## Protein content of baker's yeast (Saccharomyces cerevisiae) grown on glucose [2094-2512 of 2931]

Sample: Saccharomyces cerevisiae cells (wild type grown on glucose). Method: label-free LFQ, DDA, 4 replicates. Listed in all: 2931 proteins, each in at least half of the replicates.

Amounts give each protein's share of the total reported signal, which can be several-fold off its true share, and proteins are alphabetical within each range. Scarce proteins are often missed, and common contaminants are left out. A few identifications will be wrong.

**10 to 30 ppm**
- Aspartate aminotransferase, mitochondrial (AAT1) [Q01802]
- Assembly chaperone of RPL4 (ACL4) [Q03771]
- Proteasome assembly chaperone 2 (ADD66) [P36040]
- Altered inheritance of mitochondria protein 36, mitochondrial (AIM36) [Q03798]
- Altered inheritance of mitochondria protein 41, mitochondrial (AIM41) [Q12032]
- Altered inheritance of mitochondria protein 46, mitochondrial (AIM46) [P38885]
- UDP-N-acetylglucosamine transferase subunit ALG13 (ALG13) [P53178]
- Dolichyl pyrophosphate Glc1Man9GlcNAc2 alpha-1,3-glucosyltransferase (ALG8) [P40351]
- Uncharacterized protein ANR2 (ANR2) [P36090]
- Peroxisomal adenine nucleotide transporter 1 (ANT1) [Q06497]
- Diadenosine 5',5'''-P1,P4-tetraphosphate phosphorylase 2 (APA2) [P22108]
- Actin-related protein 7 (ARP7) [Q12406]
- Iron-sulfur clusters transporter ATM1, mitochondrial (ATM1) [P40416]
- ATP synthase subunit H, mitochondrial (ATP14) [Q12349]
- Vacuolar amino acid transporter 1 (AVT1) [P47082]
- GTPase-GDP dissociation stimulator BEM4 (BEM4) [P39011]
- Protein transport protein BET1 (BET1) [P22804]
- Trafficking protein particle complex subunit BET3 (BET3) [P36149]
- Biotin synthase, mitochondrial (BIO2) [P32451]
- Kynurenine 3-monooxygenase (BNA4) [P38169]
- Protein BNI1 (BNI1) [P41832]
- BEM1-interacting protein 1 (BOI1) [P38041]
- F-actin capping regulator BSP1 (BSP1) [Q06604]
- GPI inositol-deacylase (BST1) [P43571]
- Serine/threonine-protein kinase CBK1 (CBK1) [P53894]
- Cleavage factor two protein 2 (CFT2) [Q12102]
- Serine/threonine-protein kinase CLA4 (CLA4) [P48562]
- Atypical kinase COQ8, mitochondrial (COQ8) [P27697]
- Endochitinase (CTS1) [P29029]
- Cytochrome b5 (CYB5) [P40312]
- mRNA-decapping enzyme subunit 1 (DCP1) [Q12517]
- Inactive diphosphatase DCS2 (DCS2) [Q12123]
- Mannan endo-1,6-alpha-mannosidase DFG5 (DFG5) [Q05031]
- Probable ATP-dependent RNA helicase DHR2 (DHR2) [P36009]
- Down-regulator of invasive growth 1 (DIG1) [Q03063]
- Phospholipid-transporting ATPase DRS2 (DRS2) [P39524]
- Protein transport protein DSL1 (DSL1) [P53847]
- Protein EFR3 (EFR3) [Q03653]
- Choline/ethanolaminephosphotransferase 1 (EPT1) [P22140]
- Ergosterol biosynthetic protein 28 (ERG28) [P40030]
- ER-localized J domain-containing protein 5 (ERJ5) [P43613]
- Exocyst complex component EXO84 (EXO84) [P38261]
- Fructose-2,6-bisphosphatase (FBP26) [P32604]
- ATP synthase assembly factor FMC1, mitochondrial (FMC1) [P40491]
- Uncharacterized mitochondrial membrane protein FMP10 (FMP10) [P40098]
- Protein FMP32, mitochondrial (FMP32) [P43557]
- Polyamine oxidase FMS1 (FMS1) [P50264]
- Family of serine hydrolases 2 (FSH2) [Q05015]
- Glycerophosphocholine phosphodiesterase GDE1 (GDE1) [Q02979]
- NADP-specific glutamate dehydrogenase 2 (GDH3) [P39708]
- Golgi to ER traffic protein 1 (GET1) [P53192]
- Glycogenin-2 (GLG2) [P47011]
- Hydroxyacylglutathione hydrolase, mitochondrial (GLO4) [Q12320]
- GTP-binding protein GTR1 (GTR1) [Q00582]
- GTPase-activating protein GYP6 (GYP6) [P32806]
- Serine/threonine-protein kinase HAL5 (HAL5) [P38970]
- Histone acetyltransferase type B subunit 2 (HAT2) [P39984]
- Inner nuclear membrane protein HEH2 (HEH2) [Q03281]
- ERAD-associated E3 ubiquitin-protein ligase component HRD3 (HRD3) [Q05787]
- ATP-dependent helicase HRQ1 (HRQ1) [Q05549]
- Protein arginine N-methyltransferase HSL7 (HSL7) [P38274]
- NAD-dependent protein deacetylase HST2 (HST2) [P53686]
- Homocysteine/cysteine synthase (HSU1) [Q12198]
- E3 ubiquitin-protein ligase HUL5 (HUL5) [P53119]
- Protein ICE2 (ICE2) [P40499]
- Intermediate cleaving peptidase 55 (ICP55) [P40051]
- Large ribosomal subunit protein bL19m (IMG1) [P25626]
- U3 small nucleolar ribonucleoprotein protein IMP4 (IMP4) [P53941]
- Inner membrane assembly complex subunit 17 (INA17) [Q02888]
- Polyphosphatidylinositol phosphatase INP52 (INP52) [P50942]
- Probable serine/threonine-protein kinase KKQ8 (KKQ8) [P36004]
- Target of rapamycin complex 1 subunit KOG1 (KOG1) [P38873]
- Ceramide synthase LAG1 (LAG1) [P38703]
- Cullin-associated NEDD8-dissociated protein 1 homolog (LAG2) [Q92325]
- Membrane-anchored lipid-binding protein LAM6 (LAM6) [Q08001]
- Proline-rich protein LAS17 (LAS17) [Q12446]
- RNA polymerase-associated protein LEO1 (LEO1) [P38439]
- 2-isopropylmalate synthase (LEU4) [P06208]
- Exportin-T (LOS1) [P33418]
- Repressor of RNA polymerase III transcription MAF1 (MAF1) [P41910]
- Dynamin-like GTPase MGM1, mitochondrial (MGM1) [P32266]
- Protein MGR2 (MGR2) [Q02889]
- Aspartic proteinase MKC7 (MKC7) [P53379]
- Large ribosomal subunit protein bL12m (MNP1) [P53163]
- Manganese resistance protein MNR2 (MNR2) [P35724]
- Nuclear import protein MOG1 (MOG1) [P47123]
- Mitochondrial pyruvate carrier 1 (MPC1) [P53157]
- Mitochondrial peculiar membrane protein 1 (MPM1) [P40364]
- Large ribosomal subunit protein uL15m (MRPL10) [P36520]
- Large ribosomal subunit protein uL13m (MRPL23) [Q12487]
- Large ribosomal subunit protein mL59 (MRPL25) [P23369]
- Large ribosomal subunit protein uL30m (MRPL33) [P20084]
- Large ribosomal subunit protein bL21m (MRPL49) [P40858]
- Meiotic sister-chromatid recombination protein 3 (MSC3) [Q05812]
- Peptide methionine sulfoxide reductase 2 (MXR2) [P25566]
- Non-classical export protein 2 (NCE102) [Q12207]
- Nicotinamide/nicotinic acid mononucleotide adenylyltransferase 1 (NMA1) [Q06178]
- Nonsense-mediated mRNA decay protein 2 (NMD2) [P38798]
- Nucleolar complex protein 4 (NOC4) [Q06512]
- Nitrogen permease reactivator protein (NPR1) [P22211]
- Protein NSG1 (NSG1) [P38837]
- Nucleoporin NUP100/NSP100 (NUP100) [Q02629]
- Nucleoporin NUP53 (NUP53) [Q03790]
- Vacuolar v-SNARE NYV1 (NYV1) [Q12255]
- OTU domain-containing protein 2 (OTU2) [P38747]
- Mitochondrial inner membrane protein OXA1 (OXA1) [P39952]
- PAN2-PAN3 deadenylation complex subunit PAN3 (PAN3) [P36102]
- Proteasome chaperone 1 (PBA1) [Q05778]
- Pyruvate decarboxylase isozyme 3 (PDC6) [P26263]
- ATP-dependent permease PDR12 (PDR12) [Q02785]
- Phosphatidylinositol transfer protein PDR17 (PDR17) [P53844]
- Protein PEA2 (PEA2) [P40091]
- Carboxypeptidase Y-deficient protein 8 (PEP8) [P40335]
- Small ribosomal subunit protein mS26 (PET123) [P17558]
- Peroxisomal membrane protein import receptor PEX19 (PEX19) [Q07418]
- Prefoldin subunit 1 (PFD1) [P46988]
- Very-long-chain (3R)-3-hydroxyacyl-CoA dehydratase PHS1 (PHS1) [P40857]
- Protein interacting with Hsp90 1 (PIH1) [P38768]
- Nucleoporin POM34 (POM34) [Q12445]
- NADH kinase POS5, mitochondrial (POS5) [Q06892]
- Inorganic pyrophosphatase, mitochondrial (PPA2) [P28239]
- Leucine carboxyl methyltransferase 1 (PPM1) [Q04081]
- Pre-mRNA-processing factor 19 (PRP19) [P32523]
- Pre-mRNA-processing protein PRP40 (PRP40) [P33203]
- Pre-mRNA-splicing factor 6 (PRP6) [P19735]
- Protein PSP1 (PSP1) [P50896]
- Protein phosphatase 2C homolog 1 (PTC1) [P35182]
- Protein phosphatase 2C homolog 4 (PTC4) [P38089]
- Tubulin-specific chaperone A (RBL2) [P48606]
- RNA end formation protein 2 (REF2) [P42073]
- Cytoplasmic 60S subunit biogenesis factor REH1 (REH1) [Q06709]
- Dehydrodolichyl diphosphate synthase complex subunit RER2 (RER2) [P35196]
- RHO GTPase-activating protein RGD1 (RGD1) [P38339]
- Bifunctional protein RIB2 (RIB2) [Q12362]
- Ribosomal lysine N-methyltransferase 1 (RKM1) [Q08961]
- Ribosomal lysine N-methyltransferase 4 (RKM4) [Q12504]
- RNA exonuclease 1 (RNH70) [P53331]
- Ribonuclease 3 (RNT1) [Q02555]
- DNA-directed RNA polymerase III subunit RPC6 (RPC34) [P32910]
- DNA-directed RNA polymerases I, II, and III subunit RPABC2 (RPO26) [P20435]
- Ribonuclease P/MRP protein subunit RPP1 (RPP1) [P38786]
- Ribosome quality control complex subunit 1 (RQC1) [Q05468]
- Ribosomal RNA-processing protein 14 (RRP14) [P36080]
- Ribosomal RNA-processing protein 15 (RRP15) [Q06511]
- Ribosomal RNA-processing protein 17 (RRP17) [Q04031]
- Exosome complex component RRP40 (RRP40) [Q08285]
- Exosome complex component RRP42 (RRP42) [Q12277]
- Ribosomal RNA-processing protein 7 (RRP7) [P25368]
- Ribosomal RNA-processing protein 9 (RRP9) [Q06506]
- Small ribosomal subunit protein uS10m (RSM10) [Q03201]
- Small ribosomal subunit protein mS23 (RSM25) [P40496]
- Regulator of Ty1 transposition protein 103 (RTT103) [Q05543]
- Sorting assembly machinery 37 kDa subunit (SAM37) [P50110]
- Protein transport protein SBH1 (SBH1) [P52870]
- Protein SCO1, mitochondrial (SCO1) [P23833]
- Exocyst complex component SEC15 (SEC15) [P22224]
- Integral membrane protein SED5 (SED5) [Q01590]
- Histone-lysine N-methyltransferase, H3 lysine-36 specific (SET2) [P46995]
- Protein transport protein SFT2 (SFT2) [P38166]
- RNA-binding protein SGN1 (SGN1) [P40561]
- High osmolarity signaling protein SHO1 (SHO1) [P40073]
- Protein SHQ1 (SHQ1) [P40486]
- Protein SIA1 (SIA1) [Q12212]
- Protein SLM4 (SLM4) [P38247]
- Small nuclear ribonucleoprotein-associated protein B (SMB1) [P40018]
- Small nuclear ribonucleoprotein Sm D2 (SMD2) [Q06217]
- Kinesin-related protein SMY1 (SMY1) [P32364]
- Synaptobrevin homolog 1 (SNC1) [P31109]
- Protein SOF1 (SOF1) [P33750]
- 6-phosphogluconolactonase 4 (SOL4) [P53315]
- Signal peptidase complex subunit 1 (SPC1) [P46965]
- Transcription elongation factor SPT4 (SPT4) [P32914]
- Mediator of RNA polymerase II transcription subunit 20 (SRB2) [P34162]
- Mediator of RNA polymerase II transcription subunit 17 (SRB4) [P32569]
- Inner nuclear membrane protein SRC1 (SRC1) [Q03707]
- Lethal(2) giant larvae protein homolog SRO7 (SRO7) [Q12038]
- Heat shock protein SSA4 (SSA4) [P22202]
- Threonylcarbamoyl-AMP synthase (SUA5) [P32579]
- Regulatory protein SWI6 (SWI6) [P09959]
- Valine/tyrosine/tryptophan amino-acid permease 1 (TAT1) [P38085]
- Protein TBF1 (TBF1) [Q02457]
- Transcription factor tau 95 kDa subunit (TFC1) [P32367]
- Transcription initiation factor IIF subunit beta (TFG2) [P41896]
- Triacylglycerol lipase 3 (TGL3) [P40308]
- Mitochondrial import inner membrane translocase subunit TIM21 (TIM21) [P53220]
- Mitochondrial import inner membrane translocase subunit TIM8 (TIM8) [P57744]
- Mitochondrial import inner membrane translocase subunit TIM9 (TIM9) [O74700]
- Protein transport protein TIP20 (TIP20) [P33891]
- t-SNARE affecting a late Golgi compartment protein 2 (TLG2) [Q08144]
- Polyamine transporter 3 (TPO3) [Q06451]
- Trafficking protein particle complex subunit 31 (TRS31) [Q03337]
- Trafficking protein particle complex subunit 33 (TRS33) [Q99394]
- Ubiquitin-conjugating enzyme E2 7 (UBC7) [Q02159]
- Ubiquitin carboxyl-terminal hydrolase 12 (UBP12) [P39538]
- U3 small nucleolar RNA-associated protein 18 (UTP18) [P40362]
- U3 small nucleolar RNA-associated protein 5 (UTP5) [Q04177]
- Vacuolar basic amino acid transporter 4 (VBA4) [Q04602]
- tRNA endonuclease VMS1 (VMS1) [Q04311]
- Low affinity vacuolar monovalent cation/H(+) antiporter (VNX1) [P42839]
- Vacuolar ATPase assembly integral membrane protein VPH2 (VPH2) [P32341]
- Vacuolar protein sorting-associated protein 41 (VPS41) [P38959]
- Vacuolar protein sorting-associated protein 53 (VPS53) [P47061]
- Verprolin (VRP1) [P37370]
- Protein WHI3 (WHI3) [P34761]
- Xylulose kinase (XKS1) [P42826]
- UPF0642 protein YBL028C (YBL028C) [P38202]
- YAP1-binding protein 2 (YBP2) [P53169]
- Uncharacterized protein YHR033W (YHR033W) [P38690]
- Putative uncharacterized protein YHR045W (YHR045W) [P38775]
- Protein transport protein YIP1 (YIP1) [P53039]
- TMEM14 protein homolog YJR085C (YJR085C) [P47131]
- CRAL-TRIO domain-containing protein YKL091C (YKL091C) [P33324]
- Uncharacterized protein YNR034W-A (YNR034W-A) [Q3E841]
- Transmembrane protein 115 homolog (YOL107W) [Q12239]
- Serine/threonine-protein kinase YPK3 (YPK3) [P38070]
- Uncharacterized protein YPL245W (YPL245W) [Q12179]
- Vacuolar lysine transporter YPQ1 (YPQ1) [Q12010]
- Dilute domain-containing protein YPR089W (YPR089W) [O13585]
- Mitochondrial protein import protein ZIM17 (ZIM17) [P42844]
- Protein ZPS1 (ZPS1) [Q12512]
- Zinc-regulated transporter 3 (ZRT3) [P34240]

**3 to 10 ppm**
- Probable proline--tRNA ligase, mitochondrial (AIM10) [P39965]
- Altered inheritance of mitochondria protein 18, mitochondrial (AIM18) [P38884]
- Aldehyde dehydrogenase [NAD(P)+] 2 (ALD3) [P54114]
- AP-3 complex subunit sigma (APS3) [P47064]
- ADP-ribosylation factor 3 (ARF3) [P40994]
- Nucleoporin ASM4 (ASM4) [Q05166]
- Protein AST1 (AST1) [P35183]
- Autophagy-related protein 33 (ATG33) [Q06485]
- Autophagy-related protein 40 (ATG40) [Q99325]
- Inositol phosphorylceramide synthase catalytic subunit AUR1 (AUR1) [P36107]
- Protein BIM1 (BIM1) [P40013]
- Adenosylmethionine-8-amino-7-oxononanoate aminotransferase (BIO3) [P50277]
- Kynurenine formamidase (BNA7) [Q04066]
- BEM1-interacting protein 2 (BOI2) [P39969]
- EKC/KEOPS complex subunit BUD32 (BUD32) [P53323]
- Ubiquitin ligase-binding protein BUL1 (BUL1) [P48524]
- Protein BUR2 (BUR2) [Q05949]
- Dephospho-CoA kinase CAB5 (CAB5) [Q03941]
- CCR4-NOT transcriptional complex subunit CAF120 (CAF120) [P53836]
- Assembly factor CBP4 (CBP4) [P37267]
- Chitin synthase 1 (CHS1) [P08004]
- Chitin synthase 3 (CHS3) [P29465]
- Cytosolic iron-sulfur protein assembly protein 1 (CIA1) [Q05583]
- Cytochrome c oxidase assembly factor 6 (COA6) [Q3E846]
- Conserved oligomeric Golgi complex subunit 7 (COG7) [P53195]
- Copper transport protein CTR1 (CTR1) [P49573]
- CDC48-associated ubiquitin-like/zinc finger protein 1 (CUZ1) [P53899]
- Holocytochrome-c synthase (CYC3) [P06182]
- Transcriptional activator protein DAL81 (DAL81) [P21657]
- Cell cycle protein kinase DBF2 (DBF2) [P22204]
- ATP-dependent RNA helicase DBP7 (DBP7) [P36120]
- Protein DSS4 (DSS4) [P32601]
- DNA damage response protein kinase DUN1 (DUN1) [P39009]
- Dynein heavy chain, cytoplasmic (DYN1) [P36022]
- Chromatin modification-related protein EAF3 (EAF3) [Q12432]
- Protein-lysine N-methyltransferase EFM4 (EFM4) [P40516]
- Transcription elongation factor 1 (ELF1) [P36053]
- Elongator complex protein 6 (ELP6) [Q04868]
- Ergosterol biosynthesis protein 29 (ERG29) [P40207]
- Protein ERP3 (ERP3) [Q12403]
- ATP-dependent RNA helicase FAL1 (FAL1) [Q12099]
- RNA polymerase II subunit A C-terminal domain phosphatase (FCP1) [Q03254]
- Purine-cytosine permease FCY2 (FCY2) [P17064]
- Fork head protein homolog 1 (FKH1) [P40466]
- Protein FMP25, mitochondrial (FMP25) [Q08023]
- N-acyl-phosphatidylethanolamine-hydrolyzing phospholipase D, mitochondrial (FMP30) [Q02883]
- Protein FMP42 (FMP42) [Q04991]
- Mitofusin FZO1 (FZO1) [P38297]
- ARF guanine-nucleotide exchange factor 1 (GEA1) [P47102]
- GID complex subunit 7 (GID7) [P25569]
- Protein GLC8 (GLC8) [P41818]
- Glycogen [starch] synthase isoform 1 (GSY1) [P23337]
- Protein GTS1 (GTS1) [P40956]
- Glutathione transferase 3 (GTT3) [P39996]
- DNA polymerase alpha-associated DNA helicase A (HCS1) [P34243]
- Glutamyl-tRNA(Gln) amidotransferase subunit A, mitochondrial (HER2) [Q03557]
- Protein HLJ1 (HLJ1) [P48353]
- RING-box protein HRT1 (HRT1) [Q08273]
- Probable serine/threonine-protein kinase HSL1 (HSL1) [P34244]
- DNA mismatch repair protein HSM3 (HSM3) [P38348]
- Cell wall mannoprotein HSP150 (HSP150) [P32478]
- Large ribosomal subunit protein mL49 (IMG2) [P25642]
- Phosphatidylinositol 4,5-bisphosphate 5-phosphatase INP51 (INP51) [P40559]
- ISWI one complex protein 2 (IOC2) [Q12072]
- Pre-rRNA-processing protein IPI1 (IPI1) [P38803]
- Inositolphosphotransferase 1 (IPT1) [P38954]
- Cohesin subunit SCC3 (IRR1) [P40541]
- Vacuolar protein sorting-associated protein IST1 (IST1) [P53843]
- Myo-inositol transporter 1 (ITR1) [P30605]
- J-type co-chaperone JAC1, mitochondrial (JAC1) [P53193]
- Serine/threonine-protein kinase KIN2 (KIN2) [P13186]
- Mannosyltransferase KTR6 (KTR6) [P54070]
- U3 small nucleolar ribonucleoprotein protein LCP5 (LCP5) [P40079]
- Protein LDB17 (LDB17) [Q12342]
- Chromatin structure-remodeling complex protein RSC14 (LDB7) [P38210]
- Lipid droplet hydrolase 1 (LDH1) [P38139]
- Lysophosphatidic acid:oleoyl-CoA acyltransferase 1 (LOA1) [Q06508]
- LSM complex subunit LSM3 (LSM3) [P57743]
- LSM complex subunit LSM5 (LSM5) [P40089]
- Target of rapamycin complex subunit LST8 (LST8) [P41318]
- Protein LTV1 (LTV1) [P34078]
- N-alpha-acetyltransferase 30 (MAK3) [Q03503]
- DNA replication licensing factor MCM7 (MCM7) [P38132]
- ATP-dependent permease MDL2, mitochondrial (MDL2) [P33311]
- Large ribosomal subunit protein mL67 (MHR1) [Q06630]
- Mitochondrial intermembrane space cysteine motif-containing protein MIX14 (MIX14) [Q04341]
- Malate synthase 1 (MLS1) [P30952]
- DBF2 kinase activator protein MOB1 (MOB1) [P40484]
- TATA-binding protein-associated factor MOT1 (MOT1) [P32333]
- Large ribosomal subunit protein uL23m (MRP20) [P32387]
- Large ribosomal subunit protein mL58 (MRPL20) [P22354]
- Large ribosomal subunit protein bL28m (MRPL24) [P36525]
- Large ribosomal subunit protein uL14m (MRPL38) [P35996]
- Large ribosomal subunit protein uL6m (MRPL6) [P32904]
- Large ribosomal subunit protein uL5m (MRPL7) [P36519]
- Small ribosomal subunit protein uS11m (MRPS18) [P42847]
- Mitochondrial RNA-splicing protein MRS1 (MRS1) [P07266]
- MIOREX complex component 12 (MRX12) [P47084]
- Cytosolic Fe-S cluster assembly factor NAR1 (NAR1) [P23503]
- Nuclear control of ATPase protein 2 (NCA2) [Q12374]
- Cytoplasmic tRNA 2-thiolation protein 1 (NCS6) [P53088]
- 60S ribosome subunit biogenesis protein NOP8 (NOP8) [Q08287]
- Protein N-terminal amidase (NTA1) [P40354]
- Mitochondrial oxaloacetate transport protein (OAC1) [P32332]
- Transcriptional repressor OPI1 (OPI1) [P21957]
- Protein ORM1 (ORM1) [P53224]
- Dolichyl-diphosphooligosaccharide--protein glycosyltransferase subunit OST6 (OST6) [Q03723]
- Mitochondrial import inner membrane translocase subunit TIM14 (PAM18) [Q07914]
- PAN2-PAN3 deadenylation complex catalytic subunit PAN2 (PAN2) [P53010]
- Poly(A) RNA polymerase protein 2 (PAP2) [P53632]
- 3',5'-cyclic-nucleotide phosphodiesterase 1 (PDE1) [P22434]
- Probable prephenate dehydratase (PHA2) [P32452]
- Phosphate system positive regulatory protein PHO81 (PHO81) [P17442]
- Glutamine sensor PIB2 (PIB2) [P53191]
- Lysophospholipase 1 (PLB1) [P39105]
- Dolichyl-phosphate-mannose--protein mannosyltransferase 3 (PMT3) [P47190]
- Peptide-N(4)-(N-acetyl-beta-glucosaminyl)asparagine amidase (PNG1) [Q02890]
- DNA polymerase delta catalytic subunit (POL3) [P15436]
- DNA polymerase delta small subunit (POL31) [P46957]
- Serine/threonine-protein phosphatase 4 regulatory subunit 3 (PSY2) [P40164]
- Protein PTI1 (PTI1) [P39927]
- Tyrosine-protein phosphatase 1 (PTP1) [P25044]
- Quinidine resistance protein 2 (QDR2) [P40474]
- DNA repair protein RAD50 (RAD50) [P12753]
- Respiratory supercomplex factor 1, mitochondrial (RCF1) [Q03713]
- 25S rRNA (cytosine(2278)-C(5))-methyltransferase (RCM1) [P53972]
- Mitochondrial pyrimidine nucleotide transporter RIM2 (RIM2) [P38127]
- Sporulation protein RMD1 (RMD1) [Q03441]
- Large ribosomal subunit protein uL2m (RML2) [P32611]
- DNA-directed RNA polymerase III subunit RPC9 (RPC17) [P47076]
- DNA-directed RNA polymerase III subunit RPC8 (RPC25) [P35718]
- DNA-directed RNA polymerase III subunit RPC5 (RPC37) [P36121]
- 26S proteasome regulatory subunit RPN14 (RPN14) [P53196]
- Small ribosomal subunit protein uS11B (RPS14B) [P39516]
- Chromatin structure-remodeling complex subunit RSC2 (RSC2) [Q06488]
- Chromatin structure-remodeling complex protein RSC58 (RSC58) [Q07979]
- Regulator of Ty1 transposition protein 102 (RTT102) [P53330]
- Regulator of Ty1 transposition protein 107 (RTT107) [P38850]
- GRIP domain-containing protein RUD3 (RUD3) [Q12234]
- SIT4-associating protein SAP185 (SAP185) [P40856]
- Protein kinase-like protein SCY1 (SCY1) [P53009]
- Succinate dehydrogenase [ubiquinone] cytochrome b subunit, mitochondrial (SDH3) [P33421]
- Succinate dehydrogenase assembly factor 2, mitochondrial (SDH5) [Q08230]
- Helicase SEN1 (SEN1) [Q00416]
- Histone-lysine N-methyltransferase SET5 (SET5) [P38890]
- Protein SGM1 (SGM1) [P47166]
- SWI5-dependent HO expression protein 2 (SHE2) [P36068]
- SWI5-dependent HO expression protein 4 (SHE4) [P51534]
- SIR4-interacting protein SIF2 (SIF2) [P38262]
- Phosphopantothenoylcysteine decarboxylase subunit SIS2 (SIS2) [P36024]
- Protein SOK1 (SOK1) [P40317]
- ATP-dependent rRNA helicase SPB4 (SPB4) [P25808]
- Suppressor protein SRP40 (SRP40) [P32583]
- L-threo-3-hydroxyaspartate ammonia-lyase (SRY1) [P36007]
- MAP kinase kinase kinase SSK2 (SSK2) [P53599]
- General transcription and DNA repair factor IIH helicase/translocase subunit XPB/SSL2 (SSL2) [Q00578]
- Guanine nucleotide-binding protein subunit gamma (STE18) [P18852]
- Transcription initiation factor IIB (SUA7) [P29055]
- Protein SUR7 (SUR7) [P54003]
- SWR1-complex protein 4 (SWC4) [P53201]
- SAGA complex/transcription factor TFIID complex subunit TAF10 (TAF10) [Q12030]
- Cell division cycle protein CDT1 (TAH11) [P47112]
- Cell morphogenesis protein PAG1 (TAO3) [P40468]
- Transcription initiation factor IIE subunit alpha (TFA1) [P36100]
- tRNA(His) guanylyltransferase (THG1) [P53215]
- Type 2A phosphatase activator TIP41 (TIP41) [Q12199]
- Serine/threonine-protein kinase TOR2 (TOR2) [P32600]
- Tropomyosin-2 (TPM2) [P40414]
- tRNA 2'-phosphotransferase (TPT1) [Q12272]
- tRNA:m(4)X modification enzyme TRM13 (TRM13) [Q12383]
- Trafficking protein particle complex II-specific subunit 120 (TRS120) [Q04183]
- Adenylyltransferase and sulfurtransferase UBA4 (UBA4) [P38820]
- Uracil-DNA glycosylase (UNG1) [P12887]
- U1 SNP1-associating protein 1 (USA1) [Q03714]
- U3 small nucleolar RNA-associated protein 6 (UTP6) [Q02354]
- Vacuolar basic amino acid transporter VSB1 (VSB1) [P53273]
- Vacuolar protein sorting-associated protein VTA1 (VTA1) [Q06263]
- Vacuole transporter chaperone complex subunit 5 (VTC5) [P38966]
- RNA-binding protein VTS1 (VTS1) [Q08831]
- WW domain-containing protein WWM1 (WWM1) [P43582]
- Clathrin coat assembly protein AP180B (YAP1802) [P53309]
- Uncharacterized transporter YBR287W (YBR287W) [P38355]
- Uncharacterized protein YCR016W (YCR016W) [P25617]
- Uncharacterized protein YDL157C, mitochondrial (YDL157C) [Q12082]
- 4-hydroxy-4-methyl-2-oxoglutarate aldolase (YER010C) [P40011]
- Uncharacterized protein YFR016C (YFR016C) [P43597]
- Uncharacterized protein YGL117W (YGL117W) [P53133]
- Uncharacterized membrane protein YGL140C (YGL140C) [P53120]
- Putative 2-hydroxyacid dehydrogenase YGL185C (YGL185C) [P53100]
- Uncharacterized protein YHR097C (YHR097C) [P38809]
- Protein YIP4 (YIP4) [P53093]
- Carrier protein YMC2, mitochondrial (YMC2) [P38087]
- Uncharacterized protein YOR238W (YOR238W) [Q08634]
- V-type proton ATPase subunit f (YPR170W-B/YPR169W-A) [P0C5R9]
- GTP-binding protein YPT10 (YPT10) [P38146]
- RNA annealing protein YRA2 (YRA2) [P36036]
- Ran-specific GTPase-activating protein 30 (YRB30) [P53107]
- Endoribonuclease YSH1 (YSH1) [Q06224]